# Chlamydomonas reinhardtii Uncharacterized protein (CHLRE_07g342200v5)

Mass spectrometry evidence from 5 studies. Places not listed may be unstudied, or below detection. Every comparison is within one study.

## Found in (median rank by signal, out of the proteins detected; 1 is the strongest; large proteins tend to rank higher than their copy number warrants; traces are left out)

- cultured cells [no. 1800 of 7100 (3 studies, 1300 to 4400)]

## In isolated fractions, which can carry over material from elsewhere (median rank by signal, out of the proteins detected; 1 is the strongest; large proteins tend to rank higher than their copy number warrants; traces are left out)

- cilia [no. 180 of 1100 (1 study)]
- cultured cells, cilia [no. 240 of 820 (1 study)]